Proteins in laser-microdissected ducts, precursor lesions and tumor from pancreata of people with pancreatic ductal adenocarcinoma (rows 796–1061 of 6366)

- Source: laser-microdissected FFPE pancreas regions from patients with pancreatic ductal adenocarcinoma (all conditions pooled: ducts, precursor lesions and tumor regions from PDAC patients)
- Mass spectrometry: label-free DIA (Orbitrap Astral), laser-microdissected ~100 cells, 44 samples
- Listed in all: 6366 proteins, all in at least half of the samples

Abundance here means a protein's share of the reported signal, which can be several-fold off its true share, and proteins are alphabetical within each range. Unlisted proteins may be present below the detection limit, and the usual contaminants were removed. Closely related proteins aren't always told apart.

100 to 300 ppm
- A2M
- AARS1
- ACAT1
- ADD1
- AK1
- AKR1B1
- AKR7A2
- AKR7A3
- ALDH7A1
- ALDOC
- AMBP
- ANP32B
- AP1G1
- AP2A1
- AP2M1
- APCS
- API5
- APOC3
- ARF5
- ARG1
- ARHGDIB
- ASPH
- ATP5MF
- ATP5PB
- ATP6V1B2
- BCLAF1
- BLVRA
- BLVRB
- BTF3L4
- BUB3
- CAD
- CBR3
- CBX3
- CCAR2
- CDC37
- CDH1
- CDK9
- CDV3
- CHCHD3
- CISD2
- CKB
- CKMT1A
- CLCA1
- CMAS
- CNN2
- CNP
- COL14A1
- COLGALT1
- COMT
- COPE
- CORO1C
- CPA2
- CSE1L
- CSNK2A1
- CSRP1
- CST3
- CTBP1
- CXADR
- CYC1
- CYFIP1
- DAP
- DAZAP1
- DCTN2
- DDRGK1
- DEK
- DERL1
- DES
- DHX15
- DIABLO
- DKC1
- DLD
- DSG2
- EBP
- ECI1
- EDF1
- EIF1B/EIF1
- EIF2S3
- EIF3B
- EIF3C
- EIF3E
- EIF3I
- EIF4G1
- EIF5
- EPB41L1
- ERLIN2
- ESYT1
- FAH
- FAHD1
- FASN
- FDPS
- FH
- FHL2
- FIS1
- FKBP1A
- FKBP4
- FLII
- FLOT2
- FUS
- G6PD
- GALE
- GATC
- GLOD4
- GOLM1
- GOT1
- GPD2
- GRHPR
- GSTM3
- H1-10
- HARS1
- HDAC1
- HINT2
- HMGN1
- HNRNPUL1
- IARS1
- IDH2
- IGHV4-61/IGHV4-39/IGHV4-59/…
- IGKV2-28/IGKV2D-28
- ITGA6
- ITGB4
- IVD
- KPNA3
- LAMC1
- LAMTOR3
- LCP1
- LIMA1
- LMO7
- LPP
- LRP1
- LRRC47
- LSM8
- LXN
- MACROH2A2
- MARS1
- MMP14
- MOB1B/MOB1A
- MOGS
- MPST
- MTCH2
- MTDH
- MUC1
- MUCL1
- MYDGF
- MYO1B
- NACA
- NAGK
- NAP1L4
- NDUFA4
- NDUFC2
- NDUFS2
- NDUFV1
- NDUFV2
- NIT2
- NME1
- NOLC1
- NPEPPS
- NRAS
- NUMA1
- OGDH
- OGN
- PCNA
- PDCD4
- PDCD6
- PDCD6IP
- PDHA1
- PDXDC1
- PFKP
- PFN2
- PGRMC2
- PICALM
- PLIN3
- PLOD1
- PLOD3
- PLS3
- PNP
- POLR2C
- POR
- PRMT1
- PRPF8
- PRRC1
- PSAP
- PSMA2
- PSMA3
- PSMB9
- PSMC1
- PSMC2
- PSMC3
- PSMC4
- PSMC5
- PSMD1
- PSMD11
- PSMD12
- PSMD2
- PSPC1
- PTMS
- PUF60
- RAB14
- RDH11
- RECQL
- RNPEP
- RPL21
- RPL28
- RSU1
- RTRAF
- RUVBL2
- S100A16
- S100A9
- SAFB
- SARNP
- SDHB
- SEC22B
- SEC23IP
- SEC61A1
- SF1
- SF3A1
- SF3B1
- SFXN3
- SHMT2
- SKP1
- SLC25A1
- SLC25A6
- SLIRP
- SNRPA
- SNRPE
- SNX3
- SOD1
- SQOR
- SRM
- SRP14
- SRSF11
- SRSF9
- SSB
- SSRP1
- STING1
- STOML2
- STT3B
- STX7
- SUCLG1
- TARS1
- TCERG1
- TES
- THY1
- TM9SF4
- TMED4
- TMEM205
- TNKS1BP1
- TNPO1
- TP53I3
- TSPO
- TUBB6
- TWF1
- U2SURP
- UBE2I
- UBE2M
- UBR4
- UFL1
- UFM1
- UGGT1
- UQCRB
- USO1
- VASP
- VDAC3
- VPS29
- VWA5A
- XPO1
- XRN2
- ZNF207